## Metabolites in wild-type human iPSC-derived cardiomyocytes

Cardiomyocytes were differentiated from human induced pluripotent stem cells by sequentially modulating Wnt signalling, first activating it with CHIR and then blocking it with IWP2. At day 15 they were given glucose-containing medium for 48 hours. Polar metabolites were then extracted in cold methanol and measured by reversed-phase LC-MS in negative ion mode.

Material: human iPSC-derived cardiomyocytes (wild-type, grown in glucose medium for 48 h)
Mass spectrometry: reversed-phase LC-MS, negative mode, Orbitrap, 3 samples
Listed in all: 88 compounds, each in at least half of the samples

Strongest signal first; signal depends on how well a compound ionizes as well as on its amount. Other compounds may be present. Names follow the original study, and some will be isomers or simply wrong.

N-Acetylaspartic acid; Lactic acid; Malic acid; Glutathione; Glutamic acid; Glutamine; Citric acid or Isocitric acid; ATP; 2-Oxoglutaric acid; Pyruvic acid; Asparagine; Hexose; Aspartic acid; Succinic acid; Proline; 4-Hydroxyproline; Threonine; Alanine; Thymidine; UDP-hexose; Fumaric acid; Phenylalanine; NAD+; UTP; Betaine.
Serine; Glycerol 3-phosphate; Aconitic acid; UDP-HexNAc; Glycine; ADP; Tyrosine; UDP-glucuronic acid; Arginine; Dihydroxyacetone phosphate; Histidine; Methionine; Hexose phosphate; Hexose bisphosphate; AMP; Creatine; N-Acetylneuraminic acid; GTP; Tryptophan; CTP; UDP; Taurine; Ribose phosphate; Glutathione disulfide; Xanthine.
CMP-N-acetylneuraminic acid; GDP-fucose; Uridine; Lysine; Cysteine-glutathione disulfide; Methionine sulfoxide; Pentitol; Uracil; Acetyl-CoA; Sedoheptulose phosphate; Thymine; cAMP; Cysteine; GMP; UMP; GDP; dTTP; Propionyl-CoA; Hypoxanthine; CDP; Glucuronic acid; Erythrose 4-phosphate; Coenzyme A; Cytidine; dTDP.
Inosine; CMP; GDP-mannose; Guanosine; Sedoheptulose; FAD; Hexosamine phosphate; Polyol phosphate; Riboflavin; dTMP; XMP; Orotic acid; Citrulline.

Lactate and the TCA-cycle-linked acids malate, citrate and 2-oxoglutarate rank near the top, together with glutamate, glutamine and glutathione. This fits cells that run both glycolysis and mitochondrial oxidation. The order reflects negative-mode signal, so poorly ionizing compounds such as creatine may rank lower than their true abundance.